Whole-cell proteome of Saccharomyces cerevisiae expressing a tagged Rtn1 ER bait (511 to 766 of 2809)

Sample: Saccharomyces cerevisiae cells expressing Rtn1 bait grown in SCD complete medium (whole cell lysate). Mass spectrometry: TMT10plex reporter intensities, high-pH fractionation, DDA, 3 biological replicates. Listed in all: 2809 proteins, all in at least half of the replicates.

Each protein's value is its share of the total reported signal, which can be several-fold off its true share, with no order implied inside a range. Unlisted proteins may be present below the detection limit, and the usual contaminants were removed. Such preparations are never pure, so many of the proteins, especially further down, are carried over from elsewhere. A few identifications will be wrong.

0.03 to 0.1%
- AAT2 [P23542] [annotated in: cytoplasm and peroxisome]
- ABF1 [P14164] [annotated in: nucleus]
- ABP140 [Q08641] [annotated in: cytoplasm and cytoskeleton]
- ADE2 [P21264]
- ADH6 [Q04894] [annotated in: cytoplasm and nucleus]
- ADR1 [P07248] [annotated in: nucleus]
- AIM45 [Q12480] [annotated in: mitochondrion]
- AIP1 [P46680] [annotated in: cytoplasm and cytoskeleton]
- ALT1 [P52893] [annotated in: mitochondrion]
- ARC35 [P53731] [annotated in: cytoplasm and cytoskeleton]
- ARG4 [P04076]
- ARG7 [Q04728] [annotated in: mitochondrion]
- ARO7 [P32178] [annotated in: cytoplasm]
- ARO9 [P38840] [annotated in: cytoplasm]
- ARP2 [P32381] [annotated in: cytoplasm and cytoskeleton]
- ARX1 [Q03862] [annotated in: cytoplasm and nucleus]
- ASM4 [Q05166] [annotated in: nucleus and nuclear pore complex]
- ATP4 [P05626] [annotated in: mitochondrion]
- BAT1 [P38891] [annotated in: mitochondrion]
- BDF1 [P35817] [annotated in: nucleus]
- BGL2 [P15703] [annotated in: secreted and cell wall]
- BNI5 [P53890] [annotated in: cytoplasm and bud neck]
- BRX1 [Q08235] [annotated in: nucleus and nucleolus]
- CAF16 [P43569] [annotated in: cytoplasm and nucleus]
- CAM1 [P29547] [annotated in: cytoplasm and nucleus]
- CAR2 [P07991] [annotated in: cytoplasm]
- CBF1 [P17106] [annotated in: nucleus and mitochondrion]
- CCT2 [P39076] [annotated in: cytoplasm]
- CCT6 [P39079] [annotated in: cytoplasm]
- CDC37 [P06101] [annotated in: cytoplasm]
- CDC53 [Q12018] [annotated in: cytoplasm and nucleus]
- CET1 [O13297] [annotated in: nucleus]
- CLC1 [P17891] [annotated in: cytoplasmic vesicle membrane and membrane]
- COF1 [Q03048] [annotated in: cytoplasm and cytoskeleton]
- COY1 [P34237] [annotated in: Golgi]
- CRP1 [P38845]
- CTR9 [P89105] [annotated in: nucleus and nucleoplasm]
- CUB1 [Q08977] [annotated in: cytoplasm and nucleus]
- DBP9 [Q06218] [annotated in: nucleus and nucleolus]
- DDR48 [P18899]
- DPH5 [P32469] [annotated in: cytoplasm]
- DRS1 [P32892] [annotated in: nucleus and nucleolus]
- DUR1,2 [P32528]
- DUS3 [Q06053] [annotated in: cytoplasm and nucleus]
- EDC3 [P39998] [annotated in: cytoplasm and p-body]
- ENP2 [P48234] [annotated in: nucleus and nucleolus]
- ENT3 [P47160] [annotated in: cytoplasm and Golgi]
- ESF2 [P53743] [annotated in: nucleus and nucleolus]
- ESS1 [P22696] [annotated in: cytoplasm and nucleus]
- FAT1 [P38225] [annotated in: lipid droplet and cell membrane]
- FOL1 [P53848] [annotated in: mitochondrion]
- FPR3 [P38911] [annotated in: nucleus and nucleolus]
- GCD2 [P12754] [annotated in: cytoplasm and cytosol]
- GCD7 [P32502] [annotated in: cytoplasm and cytosol]
- GDB1 [Q06625] [annotated in: mitochondrion and cytoplasm]
- GFA1 [P14742]
- GGA1 [Q06336] [annotated in: Golgi]
- GGA2 [P38817] [annotated in: Golgi]
- GIN4 [Q12263] [annotated in: cytoplasm and bud neck]
- GLC8 [P41818]
- GLR1 [P41921] [annotated in: cytoplasm and nucleus]
- GLY1 [P37303]
- GND1 [P38720] [annotated in: cytoplasm]
- GPA1 [P08539] [annotated in: cell membrane and endosome membrane]
- GRE2 [Q12068] [annotated in: cytoplasm and nucleus]
- GSP1 [P32835] [annotated in: nucleus]
- GYP5 [Q12344] [annotated in: cytoplasm and bud]
- HCR1 [Q05775] [annotated in: cytoplasm]
- HEM1 [P09950] [annotated in: mitochondrion]
- HGH1 [P48362]
- HIS6 [P40545] [annotated in: cytoplasm]
- HRB1 [P38922] [annotated in: cytoplasm and nucleus]
- HRR25 [P29295] [annotated in: cytoplasm and nucleus]
- HSP26 [P15992]
- HSP42 [Q12329]
- HTB2 [P02294] [annotated in: nucleus and chromosome]
- HTS1 [P07263] [annotated in: cytoplasm and mitochondrion]
- ILV1 [P00927] [annotated in: mitochondrion]
- IMD4 [P50094] [annotated in: cytoplasm]
- INO80 [P53115] [annotated in: nucleus]
- ISW1 [P38144] [annotated in: nucleus]
- KAP95 [Q06142] [annotated in: cytoplasm and nucleus]
- KEL1 [P38853]
- KIN1 [P13185] [annotated in: cytoplasm and cell membrane]
- LHS1 [P36016] [annotated in: endoplasmic reticulum]
- LIA1 [P47120] [annotated in: cytoplasm and nucleus]
- LSC1 [P53598] [annotated in: mitochondrion]
- LSM4 [P40070] [annotated in: nucleus and cytoplasm]
- LSP1 [Q12230] [annotated in: cytoplasm and cell cortex]
- LYS4 [P49367] [annotated in: mitochondrion]
- MAP2 [P38174] [annotated in: cytoplasm]
- MBF1 [O14467] [annotated in: cytoplasm and nucleus]
- MCM4 [P30665] [annotated in: nucleus]
- MDH1 [P17505] [annotated in: mitochondrion]
- MEF1 [P25039] [annotated in: mitochondrion]
- MET3 [P08536] [annotated in: cytoplasm]
- MFT1 [P33441] [annotated in: nucleus]
- MIA40 [P36046] [annotated in: mitochondrion]
- MON2 [P48563] [annotated in: Golgi]
- MPP10 [P47083] [annotated in: nucleus and nucleolus]
- MRP8 [P35719] [annotated in: cytoplasm]
- MRT4 [P33201] [annotated in: nucleus and nucleolus]
- MSC3 [Q05812] [annotated in: cell membrane]
- MSH6 [Q03834] [annotated in: nucleus]
- MTD1 [Q02046] [annotated in: cytoplasm and nucleus]
- MTR4 [P47047] [annotated in: nucleus]
- NAM7 [P30771] [annotated in: cytoplasm]
- NDE1 [P40215] [annotated in: mitochondrion]
- NOP10 [Q6Q547] [annotated in: nucleus and nucleolus]
- NOP14 [Q99207] [annotated in: nucleus and nucleolus]
- NOP16 [P40007] [annotated in: nucleus and nucleolus]
- NOP4 [P37838] [annotated in: nucleus and nucleolus]
- NOP6 [Q07623] [annotated in: nucleus and nucleolus]
- NOP9 [P47077] [annotated in: nucleus and nucleolus]
- NOT3 [P06102] [annotated in: cytoplasm and nucleus]
- NPL6 [P32832] [annotated in: nucleus]
- NTH1 [P32356] [annotated in: cytoplasm]
- NUP1 [P20676] [annotated in: nucleus and nuclear pore complex]
- NUP116 [Q02630] [annotated in: nucleus and nuclear pore complex]
- NUP145 [P49687] [annotated in: nucleus and nuclear pore complex]
- NUP157 [P40064] [annotated in: nucleus and nuclear pore complex]
- NUP192 [P47054] [annotated in: nucleus and nuclear pore complex]
- NUP57 [P48837] [annotated in: nucleus and nuclear pore complex]
- NUP60 [P39705] [annotated in: nucleus and nuclear pore complex]
- NUP84 [P52891] [annotated in: nucleus and nuclear pore complex]
- OSH2 [Q12451] [annotated in: cell membrane and endoplasmic reticulum]
- OSH7 [P38755] [annotated in: cytoplasm and cell membrane]
- PAA1 [Q12447] [annotated in: cytoplasm]
- PAN6 [P40459] [annotated in: cytoplasm and nucleus]
- PAT1 [P25644] [annotated in: cytoplasm and nucleus]
- PDR17 [P53844] [annotated in: cytoplasm and microsome]
- PEP1 [P32319] [annotated in: Golgi and prevacuolar compartment membrane]
- PHB2 [P50085] [annotated in: mitochondrion]
- PHO13 [P19881]
- PIL1 [P53252] [annotated in: lipid droplet]
- PNO1 [Q99216] [annotated in: cytoplasm and nucleus]
- POL2 [P21951] [annotated in: nucleus]
- POL5 [P39985] [annotated in: nucleus and nucleolus]
- POM152 [P39685] [annotated in: nucleus and nuclear pore complex]
- POR1 [P04840] [annotated in: mitochondrion]
- PRE4 [P30657] [annotated in: cytoplasm and nucleus]
- PRE6 [P40303] [annotated in: cytoplasm and nucleus]
- PRE8 [P23639] [annotated in: cytoplasm and nucleus]
- PRE9 [P23638] [annotated in: cytoplasm and nucleus]
- PRS3 [P38689] [annotated in: cytoplasm]
- PTC2 [P39966] [annotated in: nucleus and cytoplasm]
- PUB1 [P32588] [annotated in: cytoplasm and nucleus]
- PUF3 [Q07807] [annotated in: mitochondrion and cytoplasm]
- PUF6 [Q04373] [annotated in: bud tip and nucleus]
- RAP1 [P11938] [annotated in: nucleus and chromosome]
- RAT1 [Q02792] [annotated in: nucleus]
- RBG1 [P39729] [annotated in: cytoplasm]
- RBK1 [P25332] [annotated in: cytoplasm and nucleus]
- RDH54 [P38086] [annotated in: nucleus]
- REB1 [P21538] [annotated in: nucleus]
- RFC1 [P38630] [annotated in: nucleus]
- RIA1 [P53893] [annotated in: cytoplasm]
- RIB5 [P38145]
- RIX7 [Q07844] [annotated in: nucleus and nucleolus]
- RLI1 [Q03195] [annotated in: cytoplasm and nucleus]
- RLP7 [P40693] [annotated in: nucleus and nucleolus]
- RPA43 [P46669] [annotated in: nucleus and nucleolus]
- RPA49 [Q01080] [annotated in: nucleus and nucleolus]
- RPB8 [P20436] [annotated in: nucleus]
- RPC10 [P40422] [annotated in: nucleus and nucleolus]
- RPC53 [P25441] [annotated in: nucleus]
- RPL21A [Q02753] [annotated in: cytoplasm]
- RPL24B [P24000] [annotated in: cytoplasm]
- RPL28 [P02406] [annotated in: cytoplasm]
- RPL37B [P51402] [annotated in: cytoplasm]
- RPL43A [P0CX25] [annotated in: cytoplasm]
- RPN9 [Q04062]
- RPO26 [P20435] [annotated in: cytoplasm and nucleus]
- RPS11A [P0CX47] [annotated in: cytoplasm]
- RPS12 [P48589] [annotated in: cytoplasm]
- RPS2 [P25443] [annotated in: cytoplasm and nucleus]
- RPS21A [P0C0V8] [annotated in: cytoplasm]
- RPS28A [Q3E7X9] [annotated in: cytoplasm]
- RPS7B [P48164] [annotated in: cytoplasm and nucleus]
- RPT3 [P33298] [annotated in: cytoplasm and nucleus]
- RRP9 [Q06506] [annotated in: nucleus and nucleolus]
- RSA3 [Q05942] [annotated in: nucleus and nucleolus]
- RSC9 [Q03124] [annotated in: nucleus]
- RVS167 [P39743] [annotated in: cytoplasm and cytoskeleton]
- SAC6 [P32599]
- SAS10 [Q12136] [annotated in: nucleus and nucleolus]
- SBP1 [P10080] [annotated in: cytoplasm and nucleus]
- SDA1 [P53313] [annotated in: nucleus and nucleolus]
- SDH1 [Q00711] [annotated in: mitochondrion]
- SDS22 [P36047] [annotated in: nucleus]
- SEC3 [P33332]
- SEC31 [P38968] [annotated in: cytoplasmic vesicle and copii-coated vesicle membrane]
- SEC4 [P07560] [annotated in: cytoplasmic vesicle and secretory vesicle membrane]
- SEC7 [P11075] [annotated in: cytoplasm and Golgi]
- SER2 [P42941]
- SFM1 [Q12314] [annotated in: cytoplasm]
- SGD1 [Q06132] [annotated in: nucleus and nucleolus]
- SKI2 [P35207] [annotated in: cytoplasm]
- SKP1 [P52286] [annotated in: cytoplasm and nucleus]
- SKP2 [P42843] [annotated in: cytoplasm]
- SLA1 [P32790] [annotated in: nucleus and cell membrane]
- SLA2 [P33338] [annotated in: cell membrane and cytoplasm]
- SLK19 [Q08581] [annotated in: chromosome and centromere]
- SMC3 [P47037] [annotated in: nucleus and chromosome]
- SNF2 [P22082] [annotated in: nucleus]
- SNQ2 [P32568] [annotated in: membrane]
- SNZ1 [Q03148]
- SPN1 [Q06505] [annotated in: nucleus]
- SPT15 [P13393] [annotated in: nucleus]
- SRP1 [Q02821] [annotated in: cytoplasm and perinuclear region]
- SRP40 [P32583]
- SRP68 [P38687] [annotated in: cytoplasm and nucleus]
- STO1 [P34160] [annotated in: nucleus and cytoplasm]
- STT4 [P37297]
- SVL3 [Q03088] [annotated in: cytoplasm and bud]
- SYH1 [Q02875] [annotated in: cytoplasm]
- SYP1 [P25623] [annotated in: bud neck]
- TAF12 [Q03761] [annotated in: nucleus]
- TAF5 [P38129] [annotated in: nucleus]
- TDH2 [P00358] [annotated in: cytoplasm]
- TFG1 [P41895] [annotated in: nucleus]
- TIF4632 [P39936] [annotated in: cytoplasm]
- TIM44 [Q01852] [annotated in: mitochondrion]
- TMA64 [Q04600]
- TOM1 [Q03280] [annotated in: nucleus and nucleolus]
- TRA1 [P38811] [annotated in: nucleus]
- TRM44 [Q02648] [annotated in: cytoplasm]
- TRP4 [P07285]
- TSR1 [Q07381] [annotated in: cytoplasm and nucleus]
- TUF1 [P02992] [annotated in: mitochondrion]
- UBA2 [P52488] [annotated in: nucleus]
- UBP10 [P53874] [annotated in: nucleus and chromosome]
- UBP3 [Q01477]
- UBR1 [P19812]
- URA1 [P28272] [annotated in: cytoplasm]
- URA5 [P13298]
- URA6 [P15700] [annotated in: cytoplasm and nucleus]
- URA8 [P38627] [annotated in: cytoplasm]
- URB1 [P34241] [annotated in: nucleus and nucleolus]
- UTP10 [P42945] [annotated in: nucleus and nucleolus]
- UTP21 [Q06078] [annotated in: nucleus and nucleolus]
- UTP6 [Q02354] [annotated in: nucleus and nucleolus]
- VMA4 [P22203] [annotated in: vacuole]
- VMA8 [P32610] [annotated in: vacuole]
- VPH1 [P32563] [annotated in: vacuole]
- VTC4 [P47075] [annotated in: vacuole and cytoplasm]
- WTM1 [Q12363] [annotated in: cytoplasm and nucleus]
- YGR111W [P53265]
- YHB1 [P39676] [annotated in: cytoplasm]
- YHM2 [Q04013] [annotated in: mitochondrion]
- YKT6 [P36015] [annotated in: cell membrane]
- YLR225C [Q05948] [annotated in: cytoplasm]
- YPR172W [Q06608] [annotated in: cytoplasm and nucleus]
- YPT1 [P01123] [annotated in: endoplasmic reticulum and Golgi]
- YRB1 [P41920] [annotated in: cytoplasm and nucleus]
- YSA1 [Q01976]